**Salmo salar kad Adenylate kinase isoenzyme 1 [B5DGM5]**

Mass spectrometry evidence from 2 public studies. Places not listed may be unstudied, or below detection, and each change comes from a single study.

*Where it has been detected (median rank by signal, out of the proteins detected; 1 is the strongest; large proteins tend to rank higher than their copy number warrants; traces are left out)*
- optic tectum: #81 of 9400 (1 study)
- telencephalon: #84 of 9700 (1 study)
- pituitary gland: #110 of 9400 (1 study)
- cerebellum: #110 of 9300 (1 study)
- medulla oblongata: #120 of 9100 (1 study)
- foodcrust: #21 of 190 (1 study)